BP3084, CobW C-terminal domain-containing protein in Bordetella pertussis [Q7VUK2]

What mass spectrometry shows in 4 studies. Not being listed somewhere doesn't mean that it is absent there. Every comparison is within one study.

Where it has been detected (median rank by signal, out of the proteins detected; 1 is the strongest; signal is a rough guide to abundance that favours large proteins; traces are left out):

cultured cells | rank 200 of 1500 (4 studies, 90 to 250)

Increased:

iron-depleted vs iron-replete medium, hfq mutant, in Bordetella pertussis Tohama I cultured in Steiner-Scholte medium: 2.4-fold (n=4)

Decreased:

hfq deletion vs wild type, both in iron-replete medium, in Bordetella pertussis Tohama I cultured in Steiner-Scholte medium: 3.1-fold (n=4)
iron-depleted vs iron-replete medium, wild type, in Bordetella pertussis Tohama I cultured in Steiner-Scholte medium: 1.8-fold (n=4)
JN1 rplN 5'-UTR mutant vs wild type, in Bordetella pertussis Tohama I bacterial cells grown in Stainer-Scholte medium: 1.7-fold (n=3)
JN1 rplN 5'-UTR mutant vs wild type, in TCA-precipitated culture supernatant of Bordetella pertussis Tohama I grown in Stainer-Scholte medium: 1.8-fold (n=3)